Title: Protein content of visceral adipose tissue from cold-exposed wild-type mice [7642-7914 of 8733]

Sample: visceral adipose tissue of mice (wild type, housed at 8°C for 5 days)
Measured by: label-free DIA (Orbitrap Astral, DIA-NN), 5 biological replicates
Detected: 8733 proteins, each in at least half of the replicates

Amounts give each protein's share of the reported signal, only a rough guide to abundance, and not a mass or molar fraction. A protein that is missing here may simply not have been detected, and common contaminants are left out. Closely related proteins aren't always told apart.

Symbol	Protein name	Amount (ppm)	Detected in
Cenpb	Major centromere autoantigen B	0.14	4/5
Mast3	Microtubule-associated serine/threonine-protein kinase 3	0.14	4/5
Tmem50b	Transmembrane protein 50B	0.14	5/5
Wtap	Pre-mRNA-splicing regulator WTAP	0.14	5/5
Lrrc39	Leucine-rich repeat-containing protein 39	0.14	5/5
Zkscan3	Zinc finger protein with KRAB and SCAN domains 3	0.14	5/5
Rnaseh2a	Ribonuclease H2 subunit A	0.14	5/5
Rreb1	Ras-responsive element-binding protein 1	0.13	5/5
Atf3	Cyclic AMP-dependent transcription factor ATF-3	0.13	4/5
Acbd6	Acyl-CoA-binding domain-containing protein 6	0.13	5/5
Klhl25	Kelch-like protein 25	0.13	5/5
Wdr83	WD repeat domain-containing protein 83	0.13	5/5
Znf511	Zinc finger protein 511	0.13	5/5
Ppfibp2	Liprin-beta-2	0.13	5/5
Fbxl17	F-box/LRR-repeat protein 17	0.13	5/5
Ginm1	Glycoprotein integral membrane protein 1	0.13	5/5
Dhx8	ATP-dependent RNA helicase DHX8	0.13	5/5
Exoc3l4	Exocyst complex component 3-like protein 4	0.13	5/5
Edrf1	Erythroid differentiation-related factor 1	0.13	5/5
Map2	Microtubule-associated protein 2	0.13	4/5
Ajuba	LIM domain-containing protein ajuba	0.13	5/5
Nmes1	Normal mucosa of esophagus-specific gene 1 protein	0.13	3/5
Haghl	Hydroxyacylglutathione hydrolase-like protein	0.13	5/5
Dok3	Docking protein 3	0.13	5/5
Rnf26	E3 ubiquitin-protein ligase RNF26	0.13	5/5
Psen2	Presenilin-2	0.13	5/5
Znf423	Zinc finger protein 423	0.13	4/5
Plekhb2	Pleckstrin homology domain-containing family B member 2	0.13	4/5
Ptprk	Receptor-type tyrosine-protein phosphatase kappa	0.13	5/5
Tsc22d1	TSC22 domain family protein 1	0.13	5/5
Il10rb	Interleukin-10 receptor subunit beta	0.13	5/5
Nde1	Nuclear distribution protein nudE homolog 1	0.13	5/5
Asgr1	Asialoglycoprotein receptor 1	0.13	3/5
Ndst1	Bifunctional heparan sulfate N-deacetylase/N-sulfotransferase 1	0.13	5/5
Lpar4	Lysophosphatidic acid receptor 4	0.13	5/5
Q91WD4	UPF0415 protein C7orf25 homolog	0.13	5/5
Med17	Mediator of RNA polymerase II transcription subunit 17	0.13	5/5
Nek4	Serine/threonine-protein kinase Nek4	0.13	5/5
Slc26a2	Sulfate transporter	0.13	5/5
Gtf2h4	General transcription factor IIH subunit 4	0.13	5/5
Rybp	RING1 and YY1-binding protein	0.13	4/5
Sys1	Protein SYS1 homolog	0.13	4/5
Ggact	Gamma-glutamylaminecyclotransferase	0.13	5/5
Rassf1	Ras association domain-containing protein 1	0.13	5/5
Ddr1	Epithelial discoidin domain-containing receptor 1	0.13	3/5
Ccdc3	Coiled-coil domain-containing protein 3	0.13	5/5
Gpr39	G-protein coupled receptor 39	0.13	5/5
Cyp39a1	24-hydroxycholesterol 7-alpha-hydroxylase	0.13	5/5
Foxo1	Forkhead box protein O1	0.13	5/5
Haus4	HAUS augmin-like complex subunit 4	0.13	5/5
Dgkq	Diacylglycerol kinase theta	0.13	5/5
Cep112	Centrosomal protein of 112 kDa	0.13	4/5
Bbs4	BBSome complex member BBS4	0.13	5/5
Prr5	Proline-rich protein 5	0.13	5/5
Tlr4	Toll-like receptor 4	0.13	5/5
Sipa1l2	Signal-induced proliferation-associated 1-like protein 2	0.13	5/5
Mthfd2l	Bifunctional methylenetetrahydrofolate dehydrogenase/cyclohydrolase 2, mitochondrial	0.13	5/5
Rpp38	Ribonuclease P protein subunit p38	0.12	5/5
Nop14	Nucleolar protein 14	0.12	5/5
Gps2	G protein pathway suppressor 2	0.12	5/5
Poll	DNA polymerase lambda	0.12	5/5
Dlg5	Disks large homolog 5	0.12	4/5
Ttc33	Tetratricopeptide repeat protein 33	0.12	5/5
Kiaa0319l	Dyslexia-associated protein KIAA0319-like protein	0.12	5/5
Iqcb1	IQ calmodulin-binding motif-containing protein 1	0.12	5/5
Micu3	Calcium uptake protein 3, mitochondrial	0.12	5/5
Creb5	Cyclic AMP-responsive element-binding protein 5	0.12	4/5
Phf6	PHD finger protein 6	0.12	5/5
Trim44	Tripartite motif-containing protein 44	0.12	4/5
Mblac1	Metallo-beta-lactamase domain-containing protein 1	0.12	5/5
Gse1	Genetic suppressor element 1	0.12	3/5
Ddx28	Probable ATP-dependent RNA helicase DDX28	0.12	5/5
Tdg	G/T mismatch-specific thymine DNA glycosylase	0.12	5/5
Itpripl2	Inositol 1,4,5-trisphosphate receptor-interacting protein-like 2	0.12	5/5
Ehmt2	Histone-lysine N-methyltransferase EHMT2	0.12	5/5
Aven	Cell death regulator Aven	0.12	5/5
Cry2	Cryptochrome-2	0.12	5/5
Gorab	RAB6-interacting golgin	0.12	5/5
Zdhhc21	Palmitoyltransferase ZDHHC21	0.12	5/5
Mnat1	CDK-activating kinase assembly factor MAT1	0.12	5/5
Pcnt	Pericentrin	0.12	5/5
Btc	Probetacellulin	0.12	5/5
Tspan7	Tetraspanin-7	0.12	5/5
Slc39a14	Metal cation symporter ZIP14	0.12	5/5
Wdr75	WD repeat-containing protein 75	0.12	5/5
Mad2l1bp	MAD2L1-binding protein	0.12	4/5
Med18	Mediator of RNA polymerase II transcription subunit 18	0.12	4/5
Actr5	Actin-related protein 5	0.12	5/5
Arsk	Arylsulfatase K	0.12	5/5
Plekha3	Pleckstrin homology domain-containing family A member 3	0.12	5/5
Foxk2	Forkhead box protein K2	0.12	5/5
Cd276	CD276 antigen	0.12	3/5
Ten1	CST complex subunit TEN1	0.12	5/5
Setd2	Histone-lysine N-methyltransferase SETD2	0.12	5/5
Slc11a2	Natural resistance-associated macrophage protein 2	0.12	5/5
Coil	Coilin	0.12	5/5
Mtss2	Protein MTSS 2	0.12	5/5
Nol10	Nucleolar protein 10	0.12	5/5
Map3k8	Mitogen-activated protein kinase kinase kinase 8	0.12	3/5
Ebna1bp2	Probable rRNA-processing protein EBP2	0.12	5/5
Tsen2	tRNA-splicing endonuclease subunit Sen2	0.12	5/5
Kdm6a	Lysine-specific demethylase 6A	0.12	5/5
Tti2	TELO2-interacting protein 2	0.11	5/5
Lsr	Lipolysis-stimulated lipoprotein receptor	0.11	5/5
Ttc12	Tetratricopeptide repeat protein 12	0.11	4/5
Znf740	Zinc finger protein 740	0.11	4/5
Tubgcp5	Gamma-tubulin complex component 5	0.11	5/5
Ints14	Integrator complex subunit 14	0.11	5/5
Ifnar1	Interferon alpha/beta receptor 1	0.11	5/5
Foxj3	Forkhead box protein J3	0.11	3/5
Smg5	Nonsense-mediated mRNA decay factor SMG5	0.11	5/5
Ttc17	Tetratricopeptide repeat protein 17	0.11	5/5
Ets1	Protein C-ets-1	0.11	5/5
Cdk20	Cyclin-dependent kinase 20	0.11	5/5
Mtfr1	Mitochondrial fission regulator 1	0.11	5/5
Rnf216	E3 ubiquitin-protein ligase RNF216	0.11	5/5
Amot	Angiomotin	0.11	3/5
Kdm5c	Lysine-specific demethylase 5C	0.11	5/5
Trim35	E3 ubiquitin-protein ligase TRIM35	0.11	5/5
Gtpbp2	GTP-binding protein 2	0.11	5/5
Lpin2	Phosphatidate phosphatase LPIN2	0.11	5/5
Tlr5	Toll-like receptor 5	0.11	5/5
Sufu	Suppressor of fused homolog	0.11	5/5
Gipc3	PDZ domain-containing protein GIPC3	0.11	5/5
Pknox1	Homeobox protein PKNOX1	0.11	4/5
Aga	N(4)-(beta-N-acetylglucosaminyl)-L-asparaginase	0.11	5/5
Gsdma	Gasdermin-A	0.11	3/5
Hid1	Protein HID1	0.11	5/5
Cyp1a2	Cytochrome P450 1A2	0.11	4/5
Large1	Xylosyl- and glucuronyltransferase LARGE1	0.11	5/5
Prkd3	Serine/threonine-protein kinase D3	0.11	5/5
Ubr7	Putative E3 ubiquitin-protein ligase UBR7	0.11	5/5
Tafazzin	Tafazzin	0.11	5/5
Cmc4	Cx9C motif-containing protein 4	0.11	5/5
Igsf6	Immunoglobulin superfamily member 6	0.11	4/5
Atp13a3	Polyamine-transporting ATPase 13A3	0.11	5/5
Rtp4	Receptor-transporting protein 4	0.11	5/5
Eif1ad	Probable RNA-binding protein EIF1AD	0.11	4/5
Crlf2	Cytokine receptor-like factor 2	0.11	5/5
Sulf1	Extracellular sulfatase Sulf-1	0.11	5/5
Sh2b3	SH2B adapter protein 3	0.11	5/5
Apba1	Amyloid-beta A4 precursor protein-binding family A member 1	0.11	5/5
Zdhhc3	Palmitoyltransferase ZDHHC3	0.11	5/5
Adat3	Probable inactive tRNA-specific adenosine deaminase-like protein 3	0.11	5/5
Trim11	E3 ubiquitin-protein ligase TRIM11	0.11	3/5
Ncaph	Condensin complex subunit 2	0.11	4/5
Clcn5	H(+)/Cl(-) exchange transporter 5	0.11	5/5
Usp12	Ubiquitin carboxyl-terminal hydrolase 12	0.11	5/5
Wdr46	WD repeat-containing protein 46	0.11	5/5
Cep41	Centrosomal protein of 41 kDa	0.11	5/5
Ercc5	DNA excision repair protein ERCC-5	0.11	5/5
Cep78	Centrosomal protein of 78 kDa	0.11	5/5
Znf219	Zinc finger protein 219	0.11	5/5
Blzf1	Golgin-45	0.11	5/5
Tamalin	General receptor for phosphoinositides 1-associated scaffold protein	0.11	5/5
Asb3	Ankyrin repeat and SOCS box protein 3	0.11	5/5
Ret	Proto-oncogene tyrosine-protein kinase receptor Ret	0.1	4/5
Custos	Protein CUSTOS	0.1	5/5
Shkbp1	SH3KBP1-binding protein 1	0.1	5/5
Chd1l	Chromodomain-helicase-DNA-binding protein 1-like	0.1	5/5
Rhbdd3	Rhomboid domain-containing protein 3	0.1	5/5
Trdmt1	tRNA (cytosine(38)-C(5))-methyltransferase	0.1	5/5
Elf2	ETS-related transcription factor Elf-2	0.1	5/5
Sap30bp	SAP30-binding protein	0.1	5/5
Ahdc1	Transcription factor Gibbin	0.1	5/5
Rrp8	Ribosomal RNA-processing protein 8	0.1	5/5
Ptafr	Platelet-activating factor receptor	0.1	4/5
Hexd	Hexosaminidase D	0.1	5/5
Eef1akmt4	EEF1A lysine methyltransferase 4	0.1	5/5
Znf280c	Zinc finger protein 280C	0.1	5/5
Fnip1	Folliculin-interacting protein 1	0.1	5/5
Arl14ep	ARL14 effector protein	0.1	5/5
Nudt15	Nucleotide triphosphate diphosphatase NUDT15	0.1	4/5
Spata6	Spermatogenesis-associated protein 6	0.1	4/5
Csnk1e	Casein kinase I isoform epsilon	0.1	5/5
Cdc26	Anaphase-promoting complex subunit CDC26	0.1	5/5
Dpy19l4	Probable C-mannosyltransferase DPY19L4	0.1	3/5
Ift27	Intraflagellar transport protein 27 homolog	0.1	5/5
Med27	Mediator of RNA polymerase II transcription subunit 27	0.1	5/5
Fra10ac1	Protein FRA10AC1 homolog	0.1	5/5
Bach1	Transcription regulator protein BACH1	0.1	5/5
Cdkn1a	Cyclin-dependent kinase inhibitor 1	0.1	4/5
Elk4	ETS domain-containing protein Elk-4	0.1	5/5
Ar	Androgen receptor	0.1	5/5
Gch1	GTP cyclohydrolase 1	0.1	4/5
Cyp4a14	Cytochrome P450 4A14	0.099	3/5
Rtp3	Receptor-transporting protein 3	0.099	5/5
Cradd	Death domain-containing protein CRADD	0.099	5/5
Riok1	Serine/threonine-protein kinase RIO1	0.099	5/5
Malsu1	Mitochondrial assembly of ribosomal large subunit protein 1	0.099	3/5
Card9	Caspase recruitment domain-containing protein 9	0.098	4/5
Rrp15	RRP15-like protein	0.098	4/5
Q3U6N9	UPF0488 protein C8orf33 homolog	0.098	5/5
Il2rg	Cytokine receptor common subunit gamma	0.097	5/5
Glipr1	Glioma pathogenesis-related protein 1	0.097	3/5
Gng10	Guanine nucleotide-binding protein G(I)/G(S)/G(O) subunit gamma-10	0.097	5/5
Arid2	AT-rich interactive domain-containing protein 2	0.097	5/5
Uhrf1	E3 ubiquitin-protein ligase UHRF1	0.097	3/5
Scap	Sterol regulatory element-binding protein cleavage-activating protein	0.097	5/5
Tbc1d8	TBC1 domain family member 8	0.096	5/5
Mfng	Beta-1,3-N-acetylglucosaminyltransferase manic fringe	0.096	4/5
Ncoa6	Nuclear receptor coactivator 6	0.096	5/5
Mr1	Major histocompatibility complex class I-related protein 1	0.096	5/5
N4bp1	NEDD4-binding protein 1	0.096	5/5
Mettl6	tRNA N(3)-cytidine methyltransferase METTL6	0.095	3/5
Mmachc	Cyanocobalamin reductase / alkylcobalamin dealkylase	0.095	5/5
Nr2c1	Nuclear receptor subfamily 2 group C member 1	0.095	5/5
Rrp1b	Ribosomal RNA processing protein 1 homolog B	0.094	5/5
Tpbg	Trophoblast glycoprotein	0.094	4/5
Q99KU6	Bombesin receptor-activated protein C6orf89 homolog	0.094	5/5
Abl2	Tyrosine-protein kinase ABL2	0.094	5/5
Tdp1	Tyrosyl-DNA phosphodiesterase 1	0.094	5/5
Sike1	Suppressor of IKBKE 1	0.094	4/5
Phf2	Lysine-specific demethylase PHF2	0.093	5/5
Taf8	Transcription initiation factor TFIID subunit 8	0.093	5/5
Klf4	Krueppel-like factor 4	0.093	4/5
P2rx1	P2X purinoceptor 1	0.093	3/5
Cpxm2	Inactive carboxypeptidase-like protein X2	0.092	4/5
Actr3b	Actin-related protein 3B	0.092	5/5
Rilpl2	RILP-like protein 2	0.092	5/5
Tut1	Speckle targeted PIP5K1A-regulated poly(A) polymerase	0.091	5/5
Rad17	Cell cycle checkpoint protein RAD17	0.091	3/5
Cdon	Cell adhesion molecule-related/down-regulated by oncogenes	0.091	5/5
Rab11fip1	Rab11 family-interacting protein 1	0.091	5/5
Kxd1	KxDL motif-containing protein 1	0.09	3/5
R3hdm2	R3H domain-containing protein 2	0.09	5/5
Vps37c	Vacuolar protein sorting-associated protein 37C	0.09	5/5
Spi1	Transcription factor PU.1	0.09	4/5
P01662	Ig kappa chain V-III region ABPC 22/PC 9245	0.09	4/5
Bicc1	Protein bicaudal C homolog 1	0.089	5/5
P2ry1	P2Y purinoceptor 1	0.089	3/5
Syngr3	Synaptogyrin-3	0.089	4/5
Nbr1	Next to BRCA1 gene 1 protein	0.089	5/5
Adgrg2	Adhesion G-protein coupled receptor G2	0.089	5/5
Brpf1	Peregrin	0.089	5/5
Dapp1	Dual adapter for phosphotyrosine and 3-phosphotyrosine and 3-phosphoinositide	0.089	5/5
Gprc5a	Retinoic acid-induced protein 3	0.089	5/5
Arhgef25	Rho guanine nucleotide exchange factor 25	0.088	5/5
Dync2i2	Cytoplasmic dynein 2 intermediate chain 2	0.088	5/5
Ldb1	LIM domain-binding protein 1	0.088	5/5
Lrig1	Leucine-rich repeats and immunoglobulin-like domains protein 1	0.088	4/5
Sema4c	Semaphorin-4C	0.088	5/5
Paqr7	Membrane progestin receptor alpha	0.088	5/5
Pola2	DNA polymerase alpha subunit B	0.088	5/5
Nme6	Nucleoside diphosphate kinase 6	0.088	4/5
Ube2b	Ubiquitin-conjugating enzyme E2 B	0.087	4/5
Chn2	Beta-chimaerin	0.087	4/5
Klhl26	Kelch-like protein 26	0.087	5/5
Snx20	Sorting nexin-20	0.087	5/5
Tbpl1	TATA box-binding protein-like 1	0.086	5/5
Chka	Choline kinase alpha	0.086	5/5
Ehmt1	Histone-lysine N-methyltransferase EHMT1	0.086	5/5
Cd72	B-cell differentiation antigen CD72	0.086	4/5
Ca5a	Carbonic anhydrase 5A, mitochondrial	0.086	3/5
Bbs2	BBSome complex member BBS2	0.085	3/5
Pomk	Protein O-mannose kinase	0.085	5/5
Faah	Fatty-acid amide hydrolase 1	0.085	5/5
Tesk1	Dual specificity testis-specific protein kinase 1	0.085	5/5
Senp1	Sentrin-specific protease 1	0.085	5/5
Sox18	Transcription factor SOX-18	0.085	5/5
Abca8a	ABC-type organic anion transporter ABCA8A	0.085	4/5
Rrm2	Ribonucleoside-diphosphate reductase subunit M2	0.085	4/5
Elk3	ETS domain-containing protein Elk-3	0.085	5/5
Tgs1	Trimethylguanosine synthase	0.085	5/5
Myrip	Rab effector MyRIP	0.085	4/5
Foxj2	Forkhead box protein J2	0.085	4/5
Il34	Interleukin-34	0.084	5/5
P01667	Ig kappa chain V-III region PC 6308	0.084	5/5
Rpp40	Ribonuclease P protein subunit p40	0.084	5/5
Mindy4	Probable ubiquitin carboxyl-terminal hydrolase MINDY-4	0.084	4/5
Il1r1	Interleukin-1 receptor type 1	0.084	5/5
Kmt2e	Inactive histone-lysine N-methyltransferase 2E	0.083	5/5
Lrrk1	Leucine-rich repeat serine/threonine-protein kinase 1	0.083	5/5